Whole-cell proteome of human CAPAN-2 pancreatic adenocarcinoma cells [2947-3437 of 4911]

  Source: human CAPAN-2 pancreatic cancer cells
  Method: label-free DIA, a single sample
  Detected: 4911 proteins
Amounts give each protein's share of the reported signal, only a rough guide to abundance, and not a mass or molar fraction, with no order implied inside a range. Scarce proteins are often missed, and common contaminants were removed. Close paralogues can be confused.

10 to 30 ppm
  AACS Acetoacetyl-CoA synthetase
  AAMP Angio-associated migratory cell protein
  ACTR10 Actin-related protein 10
  ADISSP Adipose-secreted signaling protein
  AFG2A ATPase family gene 2 protein homolog A
  AK4 Adenylate kinase 4, mitochondrial
  ALG8 Dolichyl pyrophosphate Glc1Man9GlcNAc2 alpha-1,3-glucosyltransferase
  ANKLE2 Ankyrin repeat and LEM domain-containing protein 2
  APOBEC3B DNA dC->dU-editing enzyme APOBEC-3B
  APOBEC3C DNA dC->dU-editing enzyme APOBEC-3C
  APPL2 DCC-interacting protein 13-beta
  ARAF Serine/threonine-protein kinase A-Raf
  ARHGEF28 Rho guanine nucleotide exchange factor 28
  ARHGEF7 Rho guanine nucleotide exchange factor 7
  ARIH1 E3 ubiquitin-protein ligase ARIH1
  ARL2 ADP-ribosylation factor-like protein 2
  ARMC6 Armadillo repeat-containing protein 6
  ARMCX3 Armadillo repeat-containing X-linked protein 3
  ARPIN Arpin
  ASCC3 Activating signal cointegrator 1 complex subunit 3
  ATAD2 ATPase family AAA domain-containing protein 2
  ATG7 Ubiquitin-like modifier-activating enzyme ATG7
  ATP6V1F V-type proton ATPase subunit F
  AUP1 Lipid droplet-regulating VLDL assembly factor AUP1
  BACC1 BPTF-associated chromatin complex component 1
  BDH1 D-beta-hydroxybutyrate dehydrogenase, mitochondrial
  BICDL2 BICD family-like cargo adapter 2
  BNIP1 Vesicle transport protein SEC20
  BRK1 Protein BRICK1
  BSPRY B box and SPRY domain-containing protein
  CARS2 Probable cysteine--tRNA ligase, mitochondrial
  CCDC25 Coiled-coil domain-containing protein 25
  CCDC51 Mitochondrial potassium channel
  CDC123 Translation initiation factor eIF2 assembly protein
  CDC23 Cell division cycle protein 23 homolog
  CDK6 Cyclin-dependent kinase 6
  CDKN2B Cyclin-dependent kinase 4 inhibitor B
  CDS1 Phosphatidate cytidylyltransferase 1
  CEACAM1 Cell adhesion molecule CEACAM1
  CENPV Centromere protein V
  CHAMP1 Chromosome alignment-maintaining phosphoprotein 1
  CHCHD2 Coiled-coil-helix-coiled-coil-helix domain-containing protein 2
  CHCHD4 Mitochondrial intermembrane space import and assembly protein 40
  CHCHD6 MICOS complex subunit MIC25
  CIAO2B Cytosolic iron-sulfur assembly component 2B
  CLASP1 CLIP-associating protein 1
  CLCC1 Chloride channel CLIC-like protein 1
  CLDN3 Claudin-3
  CLNS1A Methylosome subunit pICln
  CLYBL Citramalyl-CoA lyase, mitochondrial
  CMC2 COX assembly mitochondrial protein 2 homolog
  CNOT3 CCR4-NOT transcription complex subunit 3
  COMMD3 COMM domain-containing protein 3
  COMTD1 Catechol O-methyltransferase domain-containing protein 1
  COQ7 NADPH-dependent 3-demethoxyubiquinone 3-hydroxylase, mitochondrial
  COX15 Heme A synthase COX15
  CPPED1 Serine/threonine-protein phosphatase CPPED1
  CRELD2 Protein disulfide isomerase CRELD2
  CRYL1 Lambda-crystallin homolog
  CSTF2 Cleavage stimulation factor subunit 2
  CTCF Transcriptional repressor CTCF
  CTNNBIP1 Beta-catenin-interacting protein 1
  CUX1 Protein CASP
  CYBC1 Cytochrome b-245 chaperone 1
  DAG1 Dystroglycan 1
  DAGLB Diacylglycerol lipase-beta
  DCAF8 DDB1- and CUL4-associated factor 8
  DCP1A mRNA-decapping enzyme 1A
  DCTN3 Dynactin subunit 3
  DCUN1D5 DCN1-like protein 5
  DDRGK1 DDRGK domain-containing protein 1
  DDX10 Probable ATP-dependent RNA helicase DDX10
  DERA Deoxyribose-phosphate aldolase
  DOCK9 Dedicator of cytokinesis protein 9
  DYNLT1 Dynein light chain Tctex-type 1
  ECHDC1 Ethylmalonyl-CoA decarboxylase
  EED Polycomb protein EED
  EFNB2 Ephrin-B2
  EIF2B3 Translation initiation factor eIF2B subunit gamma
  EPB41 Protein 4.1
  ESF1 ESF1 homolog
  EXOC7 Exocyst complex component 7
  EXOSC1 Exosome complex component CSL4
  EXOSC6 Exosome complex component MTR3
  F3 Tissue factor
  FBLIM1 Filamin-binding LIM protein 1
  FCHO2 F-BAR domain only protein 2
  FDX1 Adrenodoxin, mitochondrial
  FKBP10 Peptidyl-prolyl cis-trans isomerase FKBP10
  FNDC3A Fibronectin type-III domain-containing protein 3A
  FRYL Protein furry homolog-like
  GALM Galactose mutarotase
  GAN Gigaxonin
  GCLM Glutamate--cysteine ligase regulatory subunit
  GGT7 Glutathione hydrolase 7
  GNS N-acetylglucosamine-6-sulfatase
  GPKOW G-patch domain and KOW motifs-containing protein
  GPRC5C G-protein coupled receptor family C group 5 member C
  GRK2 Beta-adrenergic receptor kinase 1
  GSK3A Glycogen synthase kinase-3 alpha
  GTF2B Transcription initiation factor IIB
  GTF2E2 Transcription initiation factor IIE subunit beta
  HABP4 Intracellular hyaluronan-binding protein 4
  HACD2 Very-long-chain (3R)-3-hydroxyacyl-CoA dehydratase 2
  HAX1 HCLS1-associated protein X-1
  HDHD5 Haloacid dehalogenase-like hydrolase domain-containing 5
  HGH1 Protein HGH1 homolog
  HLA-DRA HLA class II histocompatibility antigen, DR alpha chain
  HLA-H Putative HLA class I histocompatibility antigen, alpha chain H
  HLTF Helicase-like transcription factor
  HS2ST1 Heparan sulfate 2-O-sulfotransferase 1
  HSPA4L Heat shock 70 kDa protein 4L
  IGF2BP1 Insulin-like growth factor 2 mRNA-binding protein 1
  IMP3 U3 small nucleolar ribonucleoprotein protein IMP3
  INTS7 Integrator complex subunit 7
  ISG20 Interferon-stimulated gene 20 kDa protein
  IVNS1ABP Influenza virus NS1A-binding protein
  KIF14 Kinesin-like protein KIF14
  KIF23 Kinesin-like protein KIF23
  KIF3A Kinesin-like protein KIF3A
  LDLR Low-density lipoprotein receptor
  LEO1 RNA polymerase-associated protein LEO1
  LGALS8 Galectin-8
  LGMN Legumain
  LMAN2L VIP36-like protein
  LRP1 Prolow-density lipoprotein receptor-related protein 1
  LRRC20 Leucine-rich repeat-containing protein 20
  LRRC57 Leucine-rich repeat-containing protein 57
  LSM14A Protein LSM14 homolog A
  LSM2 U6 snRNA-associated Sm-like protein LSm2
  LTN1 E3 ubiquitin-protein ligase listerin
  LYRM7 Complex III assembly factor LYRM7
  MAN2B1 Lysosomal alpha-mannosidase
  MAP1LC3B2 Microtubule-associated protein 1 light chain 3 beta 2
  MAP2K3 Dual specificity mitogen-activated protein kinase kinase 3
  MARCHF5 E3 ubiquitin-protein ligase MARCHF5
  MEPCE 7SK snRNA methylphosphate capping enzyme
  MFSD10 Major facilitator superfamily domain-containing protein 10
  MICU2 Calcium uptake protein 2, mitochondrial
  MMGT1 ER membrane protein complex subunit 5
  MON2 Protein MON2 homolog
  MPHOSPH10 U3 small nucleolar ribonucleoprotein protein MPP10
  MPST 3-mercaptopyruvate sulfurtransferase
  MRI1 Methylthioribose-1-phosphate isomerase
  MRPL2 Large ribosomal subunit protein uL2m
  MRPL39 Large ribosomal subunit protein mL39
  MRPL4 Large ribosomal subunit protein uL4m
  MRPL58 Large ribosomal subunit protein mL62
  MRPS12 Small ribosomal subunit protein uS12m
  MRPS14 Small ribosomal subunit protein uS14m
  MRPS17 Small ribosomal subunit protein uS17m
  MRPS33 Small ribosomal subunit protein mS33
  MRPS6 Small ribosomal subunit protein bS6m
  MSRA Mitochondrial peptide methionine sulfoxide reductase
  MT-ND4 NADH-ubiquinone oxidoreductase chain 4
  MX2 Interferon-induced GTP-binding protein Mx2
  NBN Nibrin
  NDUFA12 NADH dehydrogenase [ubiquinone] 1 alpha subcomplex subunit 12
  NDUFA2 NADH dehydrogenase [ubiquinone] 1 alpha subcomplex subunit 2
  NDUFB8 NADH dehydrogenase [ubiquinone] 1 beta subcomplex subunit 8, mitochondrial
  NDUFC2 NADH dehydrogenase [ubiquinone] 1 subunit C2
  NDUFS8 NADH dehydrogenase [ubiquinone] iron-sulfur protein 8, mitochondrial
  NELFE Negative elongation factor E
  NFIC Nuclear factor 1 C-type
  NMRAL1 NmrA-like family domain-containing protein 1
  NOC3L Nucleolar complex protein 3 homolog
  NOL10 Nucleolar protein 10
  NPC1 NPC intracellular cholesterol transporter 1
  NR2C2AP Nuclear receptor 2C2-associated protein
  NUBP1 Cytosolic Fe-S cluster assembly factor NUBP1
  NUBP2 Cytosolic Fe-S cluster assembly factor NUBP2
  NUDT1 Oxidized purine nucleoside triphosphate hydrolase
  NUDT19 Acyl-coenzyme A diphosphatase NUDT19
  OSBPL8 Oxysterol-binding protein-related protein 8
  OSTF1 Osteoclast-stimulating factor 1
  OTUD4 OTU domain-containing protein 4
  PARP14 Protein mono-ADP-ribosyltransferase PARP14
  PAXX Protein PAXX
  PCCB Propionyl-CoA carboxylase beta chain, mitochondrial
  PDE6D Retinal rod rhodopsin-sensitive cGMP 3',5'-cyclic phosphodiesterase subunit delta
  PELO Protein pelota homolog
  PGGT1B Geranylgeranyl transferase type-1 subunit beta
  PHAX Phosphorylated adapter RNA export protein
  PHC2 Polyhomeotic-like protein 2
  PHLDB1 Pleckstrin homology-like domain family B member 1
  PLD3 5'-3' exonuclease PLD3
  PLEKHF2 Pleckstrin homology domain-containing family F member 2
  PM20D2 Xaa-Arg dipeptidase
  POLB DNA polymerase beta
  POLD3 DNA polymerase delta subunit 3
  POLR1B DNA-directed RNA polymerase I subunit RPA2
  POLR2G DNA-directed RNA polymerase II subunit RPB7
  POLR2L DNA-directed RNA polymerases I, II, and III subunit RPABC5
  PPIL3 Peptidyl-prolyl cis-trans isomerase-like 3
  PPP4R2 Serine/threonine-protein phosphatase 4 regulatory subunit 2
  PQBP1 Polyglutamine-binding protein 1
  PRC1 Protein regulator of cytokinesis 1
  PRCP Lysosomal Pro-X carboxypeptidase
  PRIM1 DNA primase small subunit
  PRKCA Protein kinase C alpha type
  PRKD2 Serine/threonine-protein kinase D2
  PRRC2A Protein PRRC2A
  PRXL2B Prostamide/prostaglandin F synthase
  PSCA Prostate stem cell antigen
  PTDSS1 Phosphatidylserine synthase 1
  PTK7 Inactive tyrosine-protein kinase 7
  PTPMT1 Phosphatidylglycerophosphatase and protein-tyrosine phosphatase 1
  PTPRJ Receptor-type tyrosine-protein phosphatase eta
  QRICH1 Transcriptional regulator QRICH1
  RAB32 Ras-related protein Rab-32
  RAB5A Ras-related protein Rab-5A
  RAB8B Ras-related protein Rab-8B
  RAB9A Ras-related protein Rab-9A
  RABL3 Rab-like protein 3
  RBM26 RNA-binding protein 26
  RCL1 RNA 3'-terminal phosphate cyclase-like protein
  RDH13 Retinol dehydrogenase 13
  RFT1 Man(5)GlcNAc(2)-PP-dolichol translocation protein RFT1
  RMDN1 Regulator of microtubule dynamics protein 1
  RMDN3 Regulator of microtubule dynamics protein 3
  RNASEH2A Ribonuclease H2 subunit A
  RNASEH2B Ribonuclease H2 subunit B
  RPE Ribulose-phosphate 3-epimerase
  RPF2 Ribosome production factor 2 homolog
  RTF1 RNA polymerase-associated protein RTF1 homolog
  SAFB2 Scaffold attachment factor B2
  SCAF1 Splicing factor, arginine/serine-rich 19
  SCYL1 N-terminal kinase-like protein
  SDCBP Syntenin-1
  SDCBP2 Syntenin-2
  SEC24A Protein transport protein Sec24A
  SEC24B Protein transport protein Sec24B
  SELENOH Selenoprotein H
  SEPTIN6 Septin-6
  SH3D19 SH3 domain-containing protein 19
  SHC1 SHC-transforming protein 1
  SKIC3 Superkiller complex protein 3
  SLC16A1 Monocarboxylate transporter 1
  SLC27A1 Long-chain fatty acid transport protein 1
  SLC27A2 Long-chain fatty acid transport protein 2
  SLC35B2 Adenosine 3'-phospho 5'-phosphosulfate transporter 1
  SLC35E1 Solute carrier family 35 member E1
  SLC35F6 Solute carrier family 35 member F6
  SLC9A1 Sodium/hydrogen exchanger 1
  SMARCAD1 SWI/SNF-related matrix-associated actin-dependent regulator of chromatin subfamily A containing DEAD/H box 1
  SNAP23 Synaptosomal-associated protein 23
  SPG21 Maspardin
  SRC Proto-oncogene tyrosine-protein kinase Src
  SREK1 Splicing regulatory glutamine/lysine-rich protein 1
  STEAP1 STEAP1 protein
  STRN4 Striatin-4
  STX8 Syntaxin-8
  SULT1A1 Sulfotransferase 1A1
  SYVN1 E3 ubiquitin-protein ligase synoviolin
  TAF9 Transcription initiation factor TFIID subunit 9
  TBC1D13 TBC1 domain family member 13
  TBC1D5 TBC1 domain family member 5
  TBC1D9B TBC1 domain family member 9B
  TBCE Tubulin-specific chaperone E
  TEAD1 Transcriptional enhancer factor TEF-1
  TEX10 Testis-expressed protein 10
  THOC5 THO complex subunit 5
  THOC6 THO complex subunit 6
  TIGAR Fructose-2,6-bisphosphatase TIGAR
  TIMM29 Mitochondrial import inner membrane translocase subunit Tim29
  TMEM209 Transmembrane protein 209
  TMEM68 DGAT1/2-independent enzyme synthesizing storage lipids
  TMEM97 Sigma intracellular receptor 2
  TMT1B Thiol S-methyltransferase TMT1B
  TMX4 Thioredoxin-related transmembrane protein 4
  TOLLIP Toll-interacting protein
  TOM1 Target of Myb1 membrane trafficking protein
  TOR1A Torsin-1A
  TPD52L1 Tumor protein D53
  TPRKB EKC/KEOPS complex subunit TPRKB
  TRIO Triple functional domain protein
  TRMT1L tRNA (guanine(27)-N(2))-dimethyltransferase
  TRMT61A tRNA (adenine(58)-N(1))-methyltransferase catalytic subunit TRMT61A
  TST Thiosulfate sulfurtransferase
  TUBGCP2 Gamma-tubulin complex component 2
  TXN2 Thioredoxin, mitochondrial
  TXNL4A Thioredoxin-like protein 4A
  UBA7 Ubiquitin-like modifier-activating enzyme 7
  UBE2C Ubiquitin-conjugating enzyme E2 C
  UBE2L6 Ubiquitin/ISG15-conjugating enzyme E2 L6
  UBE2O (E3-independent) E2 ubiquitin-conjugating enzyme
  UBE2T Ubiquitin-conjugating enzyme E2 T
  UBQLN4 Ubiquilin-4
  UBR7 Putative E3 ubiquitin-protein ligase UBR7
  UQCC1 Ubiquinol-cytochrome c reductase complex assembly factor 1
  UQCC2 Ubiquinol-cytochrome c reductase complex assembly factor 2
  VCPIP1 Deubiquitinating protein VCPIP1
  VPS36 Vacuolar protein-sorting-associated protein 36
  VPS50 Syndetin
  VPS52 Vacuolar protein sorting-associated protein 52 homolog
  WASHC5 WASH complex subunit 5
  WBP2 WW domain-binding protein 2
  WDR26 WD repeat-containing protein 26
  WDR74 WD repeat-containing protein 74
  WDR75 WD repeat-containing protein 75
  WIPF2 WAS/WASL-interacting protein family member 2
  WNK1 Serine/threonine-protein kinase WNK1
  ZC3H11A Zinc finger CCCH domain-containing protein 11A
  ZCCHC8 Zinc finger CCHC domain-containing protein 8
  ZDHHC5 Palmitoyltransferase ZDHHC5
  ZMYND8 MYND-type zinc finger-containing chromatin reader ZMYND8
  ZNF638 Zinc finger protein 638

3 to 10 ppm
  AARSD1 Alanyl-tRNA editing protein Aarsd1
  ACAP2 Arf-GAP with coiled-coil, ANK repeat and PH domain-containing protein 2
  ACP2 Lysosomal acid phosphatase
  ADGRE5 Adhesion G protein-coupled receptor E5
  ALG11 GDP-Man:Man(3)GlcNAc(2)-PP-Dol alpha-1,2-mannosyltransferase
  ALG3 Dol-P-Man:Man(5)GlcNAc(2)-PP-Dol alpha-1,3-mannosyltransferase
  ANAPC7 Anaphase-promoting complex subunit 7
  ANKMY2 Ankyrin repeat and MYND domain-containing protein 2
  ANXA13 Annexin A13
  ANXA8L1 Annexin A8-like protein 1
  AP1S3 AP-1 complex subunit sigma-3
  APOO MICOS complex subunit MIC26
  ARGLU1 Arginine and glutamate-rich protein 1
  ARHGAP18 Rho GTPase-activating protein 18
  ARPP19 cAMP-regulated phosphoprotein 19
  ARSA Arylsulfatase A
  ASH2L Set1/Ash2 histone methyltransferase complex subunit ASH2
  ATG3 Ubiquitin-like-conjugating enzyme ATG3
  ATG5 Autophagy protein 5
  ATL2 Atlastin-2
  ATP6AP2 Renin receptor
  ATP6V1H V-type proton ATPase subunit H
  ATP8B1 Phospholipid-transporting ATPase IC
  ATXN2 Ataxin-2
  ATXN3 Ataxin-3
  BPHL Serine hydrolase BPHL
  CAVIN1 Caveolae-associated protein 1
  CBL E3 ubiquitin-protein ligase CBL
  CBS Cystathionine beta-synthase
  CCDC22 Coiled-coil domain-containing protein 22
  CD2BP2 CD2 antigen cytoplasmic tail-binding protein 2
  CD99 CD99 antigen
  CDC27 Cell division cycle protein 27 homolog
  CDC40 Pre-mRNA-processing factor 17
  CEPT1 Choline/ethanolaminephosphotransferase 1
  CETN2 Centrin-2
  CLDN11 Claudin-11
  CLPTM1L Lipid scramblase CLPTM1L
  COG6 Conserved oligomeric Golgi complex subunit 6
  COPS7B COP9 signalosome complex subunit 7b
  CORO2A Coronin-2A
  CST3 Cystatin-C
  CWC22 Pre-mRNA-splicing factor CWC22 homolog
  CWC27 Spliceosome-associated protein CWC27 homolog
  DCAF7 DDB1- and CUL4-associated factor 7
  DGUOK Deoxyguanosine kinase, mitochondrial
  DIS3L2 DIS3-like exonuclease 2
  DLGAP4 Disks large-associated protein 4
  DNASE2 Deoxyribonuclease-2-alpha
  DNTTIP2 Deoxynucleotidyltransferase terminal-interacting protein 2
  EMC4 ER membrane protein complex subunit 4
  FAM20B Glycosaminoglycan xylosylkinase
  FASTKD2 FAST kinase domain-containing protein 2, mitochondrial
  FECH Ferrochelatase, mitochondrial
  FHL1 Four and a half LIM domains protein 1
  FN1 Fibronectin
  FRMD8 FERM domain-containing protein 8
  G6PC3 Glucose-6-phosphatase 3
  GABARAPL2 Gamma-aminobutyric acid receptor-associated protein-like 2
  GBP4 Guanylate-binding protein 4
  GCSH Glycine cleavage system H protein, mitochondrial
  GIT1 ARF GTPase-activating protein GIT1
  GM2A Ganglioside GM2 activator
  GNAQ Guanine nucleotide-binding protein G(q) subunit alpha
  GPR89B Golgi pH regulator B
  GTF3C1 General transcription factor 3C polypeptide 1
  HDDC3 Guanosine-3',5'-bis(diphosphate) 3'-pyrophosphohydrolase MESH1
  HDHD2 Haloacid dehalogenase-like hydrolase domain-containing protein 2
  HOOK3 Protein Hook homolog 3
  HPDL 4-hydroxyphenylpyruvate dioxygenase-like protein
  HTRA2 Serine protease HTRA2, mitochondrial
  IGBP1 Immunoglobulin-binding protein 1
  INTS1 Integrator complex subunit 1
  INTS13 Integrator complex subunit 13
  IRGQ Immunity-related GTPase family Q protein
  L2HGDH L-2-hydroxyglutarate dehydrogenase, mitochondrial
  LRRFIP2 Leucine-rich repeat flightless-interacting protein 2
  LUZP1 Leucine zipper protein 1
  MAIP1 m-AAA protease-interacting protein 1, mitochondrial
  MAP7 Ensconsin
  MAPK13 Mitogen-activated protein kinase 13
  MB Myoglobin
  MCAT Malonyl-CoA-acyl carrier protein transacylase, mitochondrial
  MELTF Melanotransferrin
  MEMO1 Protein MEMO1
  METTL5 rRNA N(6)-adenosine-methyltransferase METTL5
  MICU1 Calcium uptake protein 1, mitochondrial
  MPDU1 Mannose-P-dolichol utilization defect 1 protein
  MPP7 MAGUK p55 subfamily member 7
  MRPL14 Large ribosomal subunit protein uL14m
  MRPL15 Large ribosomal subunit protein uL15m
  MRPL18 Large ribosomal subunit protein uL18m
  MRPL21 Large ribosomal subunit protein bL21m
  MRPL24 Large ribosomal subunit protein uL24m
  MRPL27 Large ribosomal subunit protein bL27m
  MRPS18C Small ribosomal subunit protein bS18m
  MRPS24 Small ribosomal subunit protein uS3m
  MRPS30 Large ribosomal subunit protein mL65
  MT-ND2 NADH-ubiquinone oxidoreductase chain 2
  MTFP1 Mitochondrial fission process protein 1
  MTPAP Poly(A) RNA polymerase, mitochondrial
  MYADM Myeloid-associated differentiation marker
  NDC80 Kinetochore protein NDC80 homolog
  NDUFAF3 NADH dehydrogenase [ubiquinone] 1 alpha subcomplex assembly factor 3
  NECTIN4 Nectin-4
  NOP9 Nucleolar protein 9
  NUDT16 U8 snoRNA-decapping enzyme
  OCRL Inositol polyphosphate 5-phosphatase OCRL
  ORC2 Origin recognition complex subunit 2
  PAF1 RNA polymerase II-associated factor 1 homolog
  PATL1 Protein PAT1 homolog 1
  PAWR PRKC apoptosis WT1 regulator protein
  PCIF1 mRNA (2'-O-methyladenosine-N(6)-)-methyltransferase
  PDZD11 PDZ domain-containing protein 11
  PEG10 Retrotransposon-derived protein PEG10
  PEX19 Peroxisomal biogenesis factor 19
  PLAAT3 Phospholipase A and acyltransferase 3
  PLEKHA5 Pleckstrin homology domain-containing family A member 5
  PNPO Pyridoxine-5'-phosphate oxidase
  POLR1D DNA-directed RNA polymerases I and III subunit RPAC2
  POLR2C DNA-directed RNA polymerase II subunit RPB3
  PPP1CC Serine/threonine-protein phosphatase PP1-gamma catalytic subunit
  PPP2CA Serine/threonine-protein phosphatase 2A catalytic subunit alpha isoform
  PPP2R1B Serine/threonine-protein phosphatase 2A 65 kDa regulatory subunit A beta isoform
  PSMG1 Proteasome assembly chaperone 1
  PTPRK Receptor-type tyrosine-protein phosphatase kappa
  RBBP9 Serine hydrolase RBBP9
  RBM34 RNA-binding protein 34
  RBMS2 RNA-binding motif, single-stranded-interacting protein 2
  REEP6 Receptor expression-enhancing protein 6
  REPS1 RalBP1-associated Eps domain-containing protein 1
  RNF2 E3 ubiquitin-protein ligase RING2
  RNMT mRNA cap guanine-N(7) methyltransferase
  RPS4Y1 Small ribosomal subunit protein eS4, Y isoform 1
  RTF2 Replication termination factor 2
  SEC24D Protein transport protein Sec24D
  SELENOT Thioredoxin reductase-like selenoprotein T
  SH2D4A SH2 domain-containing protein 4A
  SLC33A1 Acetyl-coenzyme A transporter 1
  SLC38A1 Sodium-coupled neutral amino acid symporter 1
  SLC4A7 Sodium bicarbonate cotransporter 3
  SMIM20 Small integral membrane protein 20
  SNAP29 Synaptosomal-associated protein 29
  SQLE Squalene monooxygenase
  STAG1 Cohesin subunit SA-1
  STAT2 Signal transducer and activator of transcription 2
  STAT5B Signal transducer and activator of transcription 5B
  STOM Stomatin
  STX6 Syntaxin-6
  SURF6 Surfeit locus protein 6
  TCEAL4 Transcription elongation factor A protein-like 4
  TGFBI Transforming growth factor-beta-induced protein ig-h3
  TIMM23 Mitochondrial import inner membrane translocase subunit Tim23
  TLCD1 TLC domain-containing protein 1
  TMEM30A Cell cycle control protein 50A
  TRIOBP TRIO and F-actin-binding protein
  TSC22D1 TSC22 domain family protein 1
  TTC9C Tetratricopeptide repeat protein 9C
  TXLNG Gamma-taxilin
  TXNIP Thioredoxin-interacting protein
  UBR5 E3 ubiquitin-protein ligase UBR5
  UNC93B1 Protein unc-93 homolog B1
  USP24 Ubiquitin carboxyl-terminal hydrolase 24
  UTP18 U3 small nucleolar RNA-associated protein 18 homolog
  UTRN Utrophin
  VAMP7 Vesicle-associated membrane protein 7
  VIPAS39 Spermatogenesis-defective protein 39 homolog
  VPS35L VPS35 endosomal protein-sorting factor-like
  VPS53 Vacuolar protein sorting-associated protein 53 homolog
  VTI1A Vesicle transport through interaction with t-SNAREs homolog 1A
  VTI1B Vesicle transport through interaction with t-SNAREs homolog 1B
  WASHC2A WASH complex subunit 2A
  WDR33 pre-mRNA 3' end processing protein WDR33
  WDR46 WD repeat-containing protein 46
  WDR73 Integrator complex assembly factor WDR73
  WIPI2 WD repeat domain phosphoinositide-interacting protein 2
  WTAP Pre-mRNA-splicing regulator WTAP
  XPNPEP3 Xaa-Pro aminopeptidase 3
  XPO5 Exportin-5
  YIPF3 Protein YIPF3
  YIPF4 Protein YIPF4
  ZC3H4 Zinc finger CCCH domain-containing protein 4
  ZFYVE19 Abscission/NoCut checkpoint regulator
  ZNF384 Zinc finger protein 384